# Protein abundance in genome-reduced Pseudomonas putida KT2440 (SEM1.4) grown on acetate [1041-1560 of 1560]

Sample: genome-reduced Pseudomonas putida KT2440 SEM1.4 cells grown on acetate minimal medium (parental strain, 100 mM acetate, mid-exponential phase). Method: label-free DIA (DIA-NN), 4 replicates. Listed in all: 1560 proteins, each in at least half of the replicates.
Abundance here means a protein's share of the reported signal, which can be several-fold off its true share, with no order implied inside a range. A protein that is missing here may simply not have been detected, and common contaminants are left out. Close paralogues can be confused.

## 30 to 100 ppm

| Gene name | Protein name |
| --- | --- |
| aguA | Agmatine deiminase |
| apaH | Bis(5'-nucleosyl)-tetraphosphatase, symmetrical |
| astE | Succinylglutamate desuccinylase |
| ccmE | Cytochrome c-type biogenesis protein CcmE |
| cmaX | CmaX protein |
| cysM | Cysteine synthase |
| dapE | Succinyl-diaminopimelate desuccinylase |
| dsbE | Thiol:disulfide interchange protein DsbE |
| eco | Ecotin |
| epd | D-erythrose-4-phosphate dehydrogenase |
| ftsE | Cell division ABC transporter, ATP-binding protein FtsE |
| gatC | Aspartyl/glutamyl-tRNA(Asn/Gln) amidotransferase subunit C |
| glgA | Glycogen synthase |
| glpE | Thiosulfate sulfurtransferase GlpE |
| gshA | Glutamate--cysteine ligase |
| hemC | Porphobilinogen deaminase |
| hisF | Imidazole glycerol phosphate synthase subunit HisF |
| hutC | Histidine utilization repressor |
| kdsA1 | 2-dehydro-3-deoxyphosphooctonate aldolase 1 |
| ldhA | D-lactate dehydrogenase |
| lnt | Apolipoprotein N-acyltransferase |
| lpxD | UDP-3-O-acylglucosamine N-acyltransferase |
| mcpQ | Methyl-accepting chemotaxis protein McpQ |
| murD | UDP-N-acetylmuramoylalanine--D-glutamate ligase |
| mutM | Formamidopyrimidine-DNA glycosylase |
| nlpD | Lipoprotein NlpD |
| nuoN | NADH-quinone oxidoreductase subunit N |
| paaH | 3-hydroxybutyryl-CoA dehydrogenase |
| phoU | Phosphate-specific transport system accessory protein PhoU |
| pilH | Type IV pili response regulator PilH |
| pprA | Alginate biosynthesis protein PprA |
| PP_0063 | Lipid A biosynthesis lauroyl acyltransferase, putative |
| PP_0127 | Thiol:disulfide interchange protein |
| PP_0140 | Mce/MlaD domain-containing protein |
| PP_0580 | MaoC domain protein |
| PP_0581 | 3-oxoacyl-(Acyl-carrier-protein) reductase |
| PP_0594 | Transcriptional regulator, TetR family |
| PP_0673 | Uncharacterized protein |
| PP_0743 | Conserved protein with NAD(P)-binding Rossmann-fold domain |
| PP_0820 | Acetyltransferase, GNAT family |
| PP_0824 | Phosphate ABC transporter, periplasmic phosphate-binding protein, putative |
| PP_0848 | Donor of Fe2+ and regulator of cysteine desulfurase activity |
| PP_0859 | Carbon-nitrogen hydrolase family protein |
| PP_0868 | Glycine betaine/carnitine/choline ABC transporter, ATP-binding protein, putative |
| PP_0886 | DUF541 domain-containing protein |
| PP_0919 | ATPase |
| PP_1104 | AotO-related protein |
| PP_1113 | Pyridoxal-phosphate dependent enzyme family protein |
| PP_1263 | Fusaric acid resistance protein, putative |
| PP_1373 | Low-affinity inorganic phosphate transporter |
| PP_1442 | Proteinase inhibitor I42 chagasin domain-containing protein |
| PP_1518 | DUF4197 domain-containing protein |
| PP_1617 | Esterase, putative |
| PP_1657 | MazG family protein |
| PP_1726 | ABC transporter, periplasmic binding protein |
| PP_1790 | Acylneuraminate cytidylyltransferase, putative |
| PP_1821 | Glutathione S-transferase family protein |
| PP_1898 | MotA/TolQ/ExbB proton channel family protein |
| PP_1992 | Semialdehyde dehydrogenase family protein |
| PP_2007 | P-47-related protein |
| PP_2140 | PasA protein |
| PP_2307 | CHAD domain-containing protein |
| PP_2332 | Retropepsin-like aspartic endopeptidase domain-containing protein |
| PP_2341 | 6-carboxy-5,6,7,8-tetrahydropterin synthase |
| PP_2476 | Alcohol dehydrogenase, zinc-containing |
| PP_2932 | Amidase family protein |
| PP_3644 | Monooxygenase subunit, putative |
| PP_3680 | OLD protein-like TOPRIM domain-containing protein |
| PP_4053 | Glycosyl hydrolase, putative |
| PP_4277 | Transcriptional regulator, GntR family |
| PP_4295 | Transcriptional regulator, TetR family |
| PP_4539 | Transcriptional regulator, LysR family |
| PP_4594 | Cystathionine gamma-synthase, putative |
| PP_4632 | Oxidoreductase, short-chain dehydrogenase/reductase family |
| PP_4682 | Lipoprotein, putative |
| PP_4819 | Zinc finger/thioredoxin putative domain-containing protein |
| PP_4867 | Branched-chain amino acid ABC transporter, periplasmic amino acid-binding protein |
| PP_4872 | UPF0313 protein PP_4872 |
| PP_4940 | Glycosyltransferase |
| PP_4983 | Flavin-containing monamine oxidase family protein |
| PP_5156 | DUF4399 domain-containing protein |
| PP_5229 | DUF484 family protein |
| PP_5331 | Long-chain acyl-CoA thioester hydrolase family protein |
| prmA | Ribosomal protein L11 methyltransferase |
| pth | Peptidyl-tRNA hydrolase |
| rhdA-2 | Sulfurtransferase |
| rhlB | ATP-dependent RNA helicase RhlB |
| ribD | Riboflavin biosynthesis protein RibD |
| ribE-1 | Riboflavin synthase, alpha subunit |
| ribF | Riboflavin biosynthesis protein |
| rnc | Ribonuclease 3 |
| rph | Ribonuclease PH |
| rubB | Rubredoxin reductase |
| sbcB | Exodeoxyribonuclease I |
| sbcC | Exonuclease SbcC |
| sbcD | Exonuclease SbcD |
| ssuD | Alkanesulfonate monooxygenase |
| tsaC | Threonylcarbamoyl-AMP synthase |
| waaP | Lipopolysaccharide core heptose(I) kinase |
| xanA | Phosphomannomutase |
| zapE | Cell division protein ZapE |

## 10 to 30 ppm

| Symbol | Protein |
| --- | --- |
| algN | Sigma factor algU regulatory protein AlgN |
| algW | HtrA-like protease AlgW |
| alr | Broad specificity amino-acid racemase |
| anmK | Anhydro-N-acetylmuramic acid kinase |
| argE | Acetylornithine deacetylase |
| aruF | Arginine N-succinyltransferase |
| aspC | Aspartate aminotransferase |
| astB | N-succinylarginine dihydrolase |
| braF | Branched-chain amino acid ABC transporter, ATP-binding protein |
| braG | Branched-chain amino acid ABC transporter, ATP-binding protein |
| ccmF | Cytochrome c-type biogenesis protein CcmF |
| cobI | Precorrin-2 C20-methyltransferase |
| crfX | CrfX protein |
| cumA | Multicopper oxidase |
| dnaG | DNA primase |
| dppD | Dipeptide ABC transporter, ATP-binding protein |
| dsrE | DsrE protein |
| dusA | tRNA-dihydrouridine(20/20a) synthase |
| eda | 2-dehydro-3-deoxyphosphogluconate aldolase/4-hydroxy-2-oxoglutarate aldolase |
| edd | 6-phosphogluconate dehydratase |
| envZ | Histidine kinase |
| erpA | Iron-sulfur cluster insertion protein ErpA |
| eutC | Ethanolamine ammonia-lyase small subunit |
| fadH | 2,4-dienoyl-CoA reductase FadH |
| folC | Folylpolyglutamate synthetase |
| ftsI | Penicillin-binding protein 3 |
| gad | Guanine aminohydrolase |
| gap-1 | Glyceraldehyde-3-phosphate dehydrogenase |
| gcvH1 | Glycine cleavage system H protein 1 |
| gcvP2 | Glycine dehydrogenase (decarboxylating) 2 |
| glgE | Alpha-1,4-glucan:maltose-1-phosphate maltosyltransferase |
| gmk | Guanylate kinase |
| hemH | Ferrochelatase |
| hpd | 4-hydroxyphenylpyruvate dioxygenase |
| hyi | Hydroxypyruvate isomerase |
| ihfB | Integration host factor subunit beta |
| ispA | Geranyltranstransferase |
| lipB | Octanoyltransferase |
| lolC | Lipoprotein releasing system, permease protein |
| lolE | Lipoprotein releasing system, permease protein |
| mexT | Transcriptional regulator MexT |
| miaA | tRNA dimethylallyltransferase |
| moaC | Cyclic pyranopterin monophosphate synthase |
| moeA | Molybdopterin biosynthesis MoeA protein |
| mqo3/mqo2 | Probable malate:quinone oxidoreductase 3 |
| mutL | DNA mismatch repair protein MutL |
| nadD | Probable nicotinate-nucleotide adenylyltransferase |
| nadK | NAD kinase |
| nicR | HTH-type transcriptional repressor NicR |
| ntrC | Two-component response regulator NtrC |
| nuoK | NADH-quinone oxidoreductase subunit K |
| opgH | Glucans biosynthesis glucosyltransferase H |
| pcaC | 4-carboxymuconolactone decarboxylase |
| pdxB | Erythronate-4-phosphate dehydrogenase |
| pgi1 | Glucose-6-phosphate isomerase 1 |
| phaN | Phenylacetic acid degradation transcriptional repressor |
| phrB | Deoxyribodipyrimidine photolyase |
| pncB | Nicotinate phosphoribosyltransferase |
| potI | Putrescine ABC transporter, permease protein |
| ppiA | Peptidyl-prolyl cis-trans isomerase |
| PP_0020 | Uncharacterized protein |
| PP_0046 | Porin, putative |
| PP_0058 | 1-acyl-sn-glycerol-3-phosphate acyltransferase, putative |
| PP_0088 | Luciferase-like monooxygenase |
| PP_0097 | DNA-binding protein |
| PP_0103 | Cytochrome c oxidase subunit 2 |
| PP_0112 | ABC transporter, periplasmic binding protein, putative |
| PP_0119 | Transcriptional regulator, Fur family |
| PP_0142 | ABC transporter, permease protein, putative |
| PP_0181 | TIGR02647 family protein |
| PP_0182 | Uncharacterized protein |
| PP_0203 | Tabtoxinine-beta-lactam limiting dipeptidase, putative |
| PP_0215 | Response regulator |
| PP_0226 | Cysteine ABC transporter, permease protein, putative |
| PP_0263 | Sigma-54 dependent response regulator |
| PP_0318 | DUF904 domain-containing protein |
| PP_0335 | Glutathione S-transferase family protein |
| PP_0346 | Heptose kinase WapQ, putative |
| PP_0357 | ACT domain protein |
| PP_0500 | dTDP-4-rhamnose reductase-related protein |
| PP_0501 | NAD-dependent epimerase/dehydratase family protein |
| PP_0566 | Translation initiation factor SUI1 |
| PP_0576 | Lipoprotein, putative |
| PP_0578 | Methyltransferase, putative |
| PP_0586 | Heavy metal translocating P-type ATPase |
| PP_0637 | ISPpu15, transposase Orf2 |
| PP_0695 | Uncharacterized protein |
| PP_0707 | Membrane protein, putative |
| PP_0712 | ADP/GDP-polyphosphate phosphotransferase |
| PP_0735 | Molybdopterin biosynthesis MoeB protein, putative |
| PP_0747 | Hypoxanthine phosphoribosyltransferase, putative |
| PP_0837 | Regulator of flagellation |
| PP_0841 | Rrf2 family protein |
| PP_0888 | Response regulator |
| PP_0998 | DUF5064 domain-containing protein |
| PP_1078 | ABC transporter, ATP-binding protein, putative |
| PP_1122 | OmpA family protein |
| PP_1135 | Uncharacterized protein |
| PP_1152 | Membrane fusion protein, putative |
| PP_1201 | Bacterial virulence domain-containing protein |
| PP_1209 | Cold-shock domain family protein |
| PP_1214 | Probable transcriptional regulatory protein PP_1214 |
| PP_1218 | Acyl-CoA thioesterase |
| PP_1232 | Putative beta-barrel assembly-enhancing protease |
| PP_1264 | Fusaric acid resistance protein, putative |
| PP_1274 | Oxidoreductase, short-chain dehydrogenase/reductase family |
| PP_1313 | Transcriptional regulator, AraC family |
| PP_1348 | MutT/nudix family protein/thiamine-phosphate pyrophosphorylase, putative |
| PP_1349 | Corrinoid adenosyltransferase |
| PP_1372 | AAA+ ATPase domain-containing protein |
| PP_1406 | DUF4917 domain-containing protein |
| PP_1459 | CBS domain protein |
| PP_1494 | Response regulator/GGDEF domain protein |
| PP_1516 | RND membrane fusion protein |
| PP_1519 | Lipoprotein, putative |
| PP_1526 | Beta-(1-3)-glucosyl transferase, putative |
| PP_1633 | Quorum-sensing-regulated virulence factor |
| PP_1647 | DUF306 domain-containing protein |
| PP_1660 | Sorbitol dehydrogenase |
| PP_1663 | Dehydrogenase |
| PP_1668 | DnaA family protein |
| PP_1775 | Metallo-beta-lactamase family protein |
| PP_1793 | Glycosyl transferase, group 2 family protein |
| PP_1822 | GST N-terminal domain-containing protein |
| PP_1824 | Smr domain protein |
| PP_1838 | Sulfatase N-terminal domain-containing protein |
| PP_1967 | Deoxyribonuclease, TatD family |
| PP_2053 | DUF3144 domain-containing protein |
| PP_2165 | Response regulator |
| PP_2220 | C4-type zinc finger protein, DksA/TraR family |
| PP_2223 | Uncharacterized protein |
| PP_2233 | Hydrolase, isochorismatase family |
| PP_2305 | PNPLA domain-containing protein |
| PP_2306 | Lipoprotein, putative |
| PP_2311 | Hydrolase, TatD family |
| PP_2325 | 2-dehydropantoate 2-reductase |
| PP_2330 | ATP-grasp domain-containing protein |
| PP_2354 | Sensory box histidine kinase/response regulator |
| PP_2379 | Sco1/SenC family protein |
| PP_2424 | RNA 2',3'-cyclic phosphodiesterase |
| PP_2436 | Transcriptional regulator, LysR family |
| PP_2474 | Glutathione S-transferase family protein |
| PP_2486 | NADH-dependent flavin oxidoreductase, Oye family |
| PP_2533 | D-isomer specific 2-hydroxyacid dehydrogenase family protein |
| PP_2545 | Trans-aconitate methyltransferase, putative |
| PP_2550 | Probable transcriptional regulatory protein PP_2550 |
| PP_2806 | Transcriptional regulator, TetR family |
| PP_2853 | Transporter |
| PP_2908 | Transcriptional regulator, putative |
| PP_2930 | L-serine dehydratase, putative |
| PP_3067 | PIN like domain-containing protein |
| PP_3071 | Acetoacetyl-CoA synthetase, putative |
| PP_3087 | Excinuclease ABC, A subunit, putative |
| PP_3105 | Uncharacterized protein |
| PP_3127 | Exopolysaccharide transport protein, putative |
| PP_3370 | Oxidoreductase, aldo/keto reductase family |
| PP_3546 | Sensory box histidine kinase/response regulator |
| PP_3585 | RND transporter, membrane fusion protein |
| PP_3591 | Malate dehydrogenase, putative |
| PP_3669 | Transcriptional regulator, LysR family |
| PP_3720 | NAD(P)H quinone oxidoreductase, putative |
| PP_3779 | Transcriptional regulator, LysR family |
| PP_3785 | Uncharacterized protein |
| PP_3787 | Beta-ketoacyl-[acyl-carrier-protein] synthase III N-terminal domain-containing protein |
| PP_3788 | Non-ribosomal peptide synthetase, putative |
| PP_3797 | Peptidase |
| PP_3801 | Cation ABC transporter, periplasmic cation-binding protein, putative |
| PP_3827 | Nitronate monooxygenase |
| PP_3989 | DNA-cytosine methyltransferase |
| PP_3995 | Sulfurtransferase complex subunit TusB |
| PP_3997 | Glycosyl transferase, putative |
| PP_4013 | MutT/nudix family protein |
| PP_4030 | Enoyl-CoA hydratase/isomerase family protein |
| PP_4035 | Transporter, NCS1 nucleoside transporter family |
| PP_4065 | 3-methylcrotonyl-CoA carboxylase, beta subunit, putative |
| PP_4066 | Enoyl-CoA hydratase, putative |
| PP_4100 | Transcriptional regulator, Cro/CI family |
| PP_4150 | Peptide ABC transporter, ATP-binding protein |
| PP_4168 | Lipase |
| PP_4200 | Solute-binding protein family 3/N-terminal domain-containing protein |
| PP_4223 | Diaminobutyrate-2-oxoglutarate transaminase |
| PP_4268 | Nucleoid-associated protein PP_4268 |
| PP_4305 | Periplasmic thiosulfate-binding protein |
| PP_4315 | Phenazine biosynthesis protein, PhzF family |
| PP_4319 | Lipoprotein |
| PP_4421 | Aminotransferase, class III |
| PP_4483 | Basic amino acid ABC transporter, ATP-binding protein |
| PP_4562 | Uncharacterized protein |
| PP_4583 | Peptidase, putative |
| PP_4601 | Transcriptional regulator, LysR family |
| PP_4620 | Fumarylacetoacetase |
| PP_4636 | Beta-ketothiolase |
| PP_4646 | Ferredoxin--NADP+ reductase, putative |
| PP_4657 | Metallopeptidase, zinc binding |
| PP_4668 | Transcriptional regulator, LysR family |
| PP_4753 | N-methylproline demethylase, putative |
| PP_4770 | DUF2076 domain-containing protein |
| PP_4799 | Muramoyltetrapeptide carboxypeptidase, putative |
| PP_4824 | Sensor histidine kinase/response regulator |
| PP_4849 | DnaK protein, putative |
| PP_4897 | N-acetylmuramoyl-L-alanine amidase |
| PP_4938 | Glycosyl transferase, putative |
| PP_4939 | Glycosyltransferase family 2 protein |
| PP_4943 | Glycosyl transferase, putative |
| PP_4961 | Lipoprotein, putative |
| PP_4987 | Chemotaxis protein, putative |
| PP_5023 | Amino acid ABC transporter, permease protein |
| PP_5034 | Uncharacterized 21.2 kDa protein in hutC 3'region |
| PP_5039 | DUF924 domain-containing protein |
| PP_5057 | Peptidase, M23/M37 family |
| PP_5100 | dITP/XTP pyrophosphatase |
| PP_5113 | Predicted Zn-dependent peptidases |
| PP_5203 | 5-formyltetrahydrofolate cyclo-ligase |
| PP_5231 | Hydrolase, haloacid dehalogenase-like family |
| PP_5263 | GGDEF domain protein |
| PP_5279 | (S)-ureidoglycine aminohydrolase cupin domain-containing protein |
| PP_5389 | Isoprenylcysteine carboxyl methyltransferase |
| PP_5391 | Uncharacterized protein |
| pqqB | Coenzyme PQQ synthesis protein B |
| prfA | Peptide chain release factor 1 |
| ptxS | HTH-type transcriptional regulator PtxS |
| recG | ATP-dependent DNA helicase RecG |
| recN | DNA repair protein RecN |
| recQ | ATP-dependent DNA helicase RecQ |
| rep | ATP-dependent DNA helicase Rep |
| rimM | Ribosome maturation factor RimM |
| rlmG | Ribosomal RNA large subunit methyltransferase G |
| rlmJ | Ribosomal RNA large subunit methyltransferase J |
| rnd | Ribonuclease D |
| rnk | Nucleoside diphosphate kinase regulator |
| rsmB | Ribosomal RNA small subunit methyltransferase B |
| sdhE | FAD assembly factor SdhE |
| sspA | Stringent starvation protein A |
| sspB | Stringent starvation protein B |
| thiO | Glycine oxidase |
| thyA | Thymidylate synthase |
| tolA | Biopolymer transport protein TolA |
| tolR | Biopolymer transport protein TolR |
| truD | tRNA pseudouridine synthase D |
| trxC | Thioredoxin 2 |
| ttg2E | Toluene-tolerance protein |
| uvrB | UvrABC system protein B |
| waaF | Heptosyltransferase II |
| wbpV | UDP-sugar epimerase |
| wbpZ | Glycosyl transferase WbpZ |
| wrbA | NAD(P)H dehydrogenase (quinone) |
| xenA | Xenobiotic reductase A |
| xenB | Xenobiotic reductase B |
| xseA | Exodeoxyribonuclease 7 large subunit |

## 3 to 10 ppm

| Gene | Protein |
| --- | --- |
| aat | Leucyl/phenylalanyl-tRNA--protein transferase |
| acsA2 | Acetyl-coenzyme A synthetase 2 |
| arsC-1 | Arsenate reductase |
| bioF | 8-amino-7-oxononanoate synthase |
| bioH | Biotin biosynthesis protein BioH |
| bkdB | 2-oxoisovalerate dehydrogenase, lipoamide acyltransferase component |
| bkdR | Transcriptional regulator BkdR |
| cdsA | Phosphatidate cytidylyltransferase |
| cioA | Ubiquinol oxidase subunit I, cyanide insensitive |
| cmoB | tRNA U34 carboxymethyltransferase |
| coaE | Dephospho-CoA kinase |
| cobO | Cob(I)alamin adenosyltransferase |
| dapF-1 | Diaminopimelate epimerase |
| estB | Carboxylesterase |
| eutB | Ethanolamine ammonia-lyase, heavy subunit |
| hemA | Glutamyl-tRNA reductase |
| hflD | High frequency lysogenization protein HflD homolog |
| hutH | Histidine ammonia-lyase |
| ispF | 2-C-methyl-D-erythritol 2,4-cyclodiphosphate synthase |
| lolA | Outer-membrane lipoprotein carrier protein |
| lpxH | UDP-2,3-diacylglucosamine hydrolase |
| mgtE | Magnesium transporter MgtE |
| mrcB | Penicillin-binding protein 1B |
| orn | Oligoribonuclease |
| pilJ | Type IV pili methyl-accepting chemotaxis transducer PilJ |
| PP_0130 | N-acetylmuramoyl-L-alanine amidase family protein |
| PP_0196 | ABC transporter, ATP-binding protein, putative |
| PP_0281 | Amino acid ABC transporter, permease protein |
| PP_0347 | Serine/threonine protein kinase |
| PP_0372 | Acetylornithine aminotransferase, putative |
| PP_0411 | Polyamine-transporting ATPase |
| PP_0426 | Membrane protein, putative |
| PP_0430 | Uncharacterized protein |
| PP_0509 | Uncharacterized protein |
| PP_0574 | DNA-binding response regulator, LuxR family |
| PP_0595 | Transcriptional regulator, LysR family |
| PP_0749 | Uncharacterized protein |
| PP_0918 | 3-beta hydroxysteroid dehydrogenase/isomerase family protein, putative |
| PP_0983 | LPS export ABC transporter permease LptG |
| PP_1120 | Uncharacterized protein |
| PP_1191 | S4 domain protein |
| PP_1359 | Membrane protein FxsA |
| PP_1492 | Sensor histidine kinase/response regulator |
| PP_1497 | Transcriptional regulator, TetR family |
| PP_1742 | DUF485 domain-containing protein |
| PP_1806 | Arabinose 5-phosphate isomerase |
| PP_1899 | ExbD/TolR family protein |
| PP_1918 | Endolytic murein transglycosylase |
| PP_1968 | Transcriptional regulator, TetR family |
| PP_2006 | Protein OrfX2/OrfX3/P47 domain-containing protein |
| PP_2013 | Calcineurin-like phosphoesterase domain-containing protein |
| PP_2016 | DUF2797 domain-containing protein |
| PP_2102 | Deoxyguanosinetriphosphate triphosphohydrolase, putative |
| PP_2103 | Uncharacterized protein |
| PP_2258 | Sensory box protein |
| PP_2356 | Phytochrome family protein, putative |
| PP_2475 | Transcriptional regulator, TetR family |
| PP_2632 | Endoglucanase |
| PP_2893 | Translocation and assembly module TamB C-terminal domain-containing protein |
| PP_2936 | ABC transporter, ATP-binding protein |
| PP_3024 | ATP-binding protein |
| PP_3148 | Glutamine synthetase, putative |
| PP_3179 | Transcriptional regulator, LysR family |
| PP_3227 | Transcriptional regulator, LysR family |
| PP_3300 | Transcriptional regulator, tetR family |
| PP_3404 | AB hydrolase-1 domain-containing protein |
| PP_3569 | Quinate dehydrogenase (Pyrroloquinoline-quinone), putative |
| PP_3622 | Isoquinoline 1-oxidoreductase, beta subunit, putative |
| PP_3764 | Porin, putative |
| PP_3798 | Thiamine pyrophosphate-binding protein |
| PP_3924 | SCP2 domain-containing protein |
| PP_4002 | ATPase, AAA family |
| PP_4051 | Malto-oligosyltrehalose trehalohydrolase |
| PP_4147 | Peptide ABC transporter, periplamic peptide-binding protein |
| PP_4151 | Excisionase domain protein |
| PP_4154 | ThrB family protein/aminotransferase, class III |
| PP_4220 | Non-ribosomal peptide synthetase domain protein, putative |
| PP_4306 | S-adenosylmethionine-dependent methyltransferase domain-containing protein |
| PP_4308 | Transcriptional regulator, AsnC family |
| PP_4460 | Transcriptional regulator, LysR family |
| PP_4503 | DNA-binding response regulator |
| PP_4542 | ABC transporter, ATP-binding protein/permease protein, putative |
| PP_4563 | S1 motif domain-containing protein |
| PP_4582 | Uncharacterized protein |
| PP_4593 | DUF465 domain-containing protein |
| PP_4622 | Transcriptional regulator, IclR family |
| PP_4633 | SMc04008-like domain-containing protein |
| PP_4692 | Aminotransferase, class I |
| PP_4780 | Acyl-CoA dehydrogenase, putative |
| PP_4804 | Lipoprotein, rare lipoprotein A family |
| PP_4870 | Azurin |
| PP_4906 | HDOD domain-containing protein |
| PP_4942 | GNAT family N-acetyltransferase |
| PP_4949 | TldD/PmbA family protein |
| PP_4985 | Ribosomal RNA small subunit methyltransferase E |
| PP_4988 | Type IV pili sensor histidine kinase/response regulator, PilL/ChpA fusion protein |
| PP_4994 | TonB C-terminal domain-containing protein |
| PP_5067 | Potassium efflux system protein KefA, putative |
| PP_5070 | ParA family protein |
| PP_5120 | Aldehyde dehydrogenase |
| PP_5126 | HDOD domain-containing protein |
| PP_5165 | Lipoprotein, putative |
| PP_5174 | Efflux membrane fusion protein, RND family |
| PP_5198 | Tetrameric acyl-CoA thioesterase |
| PP_5202 | Cell division protein ZapA |
| PP_5332 | Putative glucose-6-phosphate 1-epimerase |
| PP_5337 | Transcriptional regulator, LysR family |
| PP_5378 | Cytochrome c family protein |
| queF | NADPH-dependent 7-cyano-7-deazaguanine reductase |
| recR | Recombination protein RecR |
| rlmD | 23S rRNA (uracil(1939)-C(5))-methyltransferase RlmD |
| rlmH | Ribosomal RNA large subunit methyltransferase H |
| rsmJ | Ribosomal RNA small subunit methyltransferase J |
| trmD | tRNA (guanine-N(1)-)-methyltransferase |
| trmJ | tRNA (cytidine/uridine-2'-O-)-methyltransferase TrmJ |
| trmL | tRNA (cytidine(34)-2'-O)-methyltransferase |
| ubiF | 2-octaprenyl-3-methyl-6-methoxy-1,4-benzoquinol hydroxylase |
| uvrC | UvrABC system protein C |
| waaC | Heptosyltransferase I |
| waaG | Lipopolysaccharide core biosynthesis protein WaaG |
| wbpM | Polysaccharide biosynthesis protein |
| wbpY | Glycosyl transferase WbpY |
| xdhB | Xanthine dehydrogenase, XdhB subunit |

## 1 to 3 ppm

| Gene name | Name |
| --- | --- |
| ampC | Beta-lactamase |
| arcD | Arginine/ornithine antiporter |
| aroF-2 | Phospho-2-dehydro-3-deoxyheptonate aldolase |
| bolA | BolA protein |
| coq7 | 3-demethoxyubiquinol 3-hydroxylase |
| czrR-1 | DNA-binding response regulator CzrR |
| fdxA | Ferredoxin 1 |
| fis | DNA-binding protein Fis |
| ftsQ | Cell division protein FtsQ |
| fumC-1 | Fumarate hydratase class II |
| gacS | Histidine kinase |
| lexA1 | LexA repressor 1 |
| nadA | Quinolinate synthase A |
| pbpG | D-alanyl-D-alanine-endopeptidase |
| pcaT | Dicarboxylate MFS transporter |
| pdxA | 4-hydroxythreonine-4-phosphate dehydrogenase |
| PP_0294 | Glycine betaine/L-proline ABC transporter, ATP-binding subunit |
| PP_0997 | Sigma-54 dependent transcriptional regulator/sensory box protein |
| PP_1184 | Dienelactone hydrolase family protein |
| PP_1398 | Flavin reductase like domain-containing protein |
| PP_1983 | Sensory box protein |
| PP_2216 | Acyl-CoA dehydrogenase family protein |
| PP_2227 | Multicomponent potassium-proton antiporter, subunit E, putative |
| PP_2488 | Succinic-semialdehyde dehydrogenase, putative |
| PP_2601 | Transcriptional regulator, IclR family |
| PP_2912 | RIO1/ZK632.3/MJ0444 family protein |
| PP_3134 | Conserved domain protein |
| PP_3361 | Aminotransferase, class III |
| PP_3637 | Sulfonate ABC transporter, ATP-binding protein, putative |
| PP_4285 | 5-hydroxyisourate hydrolase |
| PP_4574 | VWA domain-containing protein |
| PP_4916 | Esterase |
| PP_4933 | Metal ABC transporter ATPase |
| PP_4969 | DUF1090 domain-containing protein |
| PP_5012 | Ubiquinone biosynthesis accessory factor UbiJ |
| PP_5157 | Conserved domain protein |
| PP_5249 | Transcriptional regulator, LysR family |
| PP_5305 | Epimerase/dehydratase-related protein |
| PP_5322 | Metal ion transporter, putative |
| pssA-2 | CDP-diacylglycerol--serine O-phosphatidyltransferase |
| pvdE | Pyoverdine ABC export system, permease/ATP-binding protein |
| ydiU | Protein nucleotidyltransferase YdiU |

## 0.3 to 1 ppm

| Gene name | Description |
| --- | --- |
| hslR | Heat shock protein 15 |
| lspA | Lipoprotein signal peptidase |
| PP_2447 | Peptidase C39 family protein |
| PP_3239 | Tn4652, cointegrate resolution protein T, putative |
| PP_4871 | Cytokinin riboside 5'-monophosphate phosphoribohydrolase |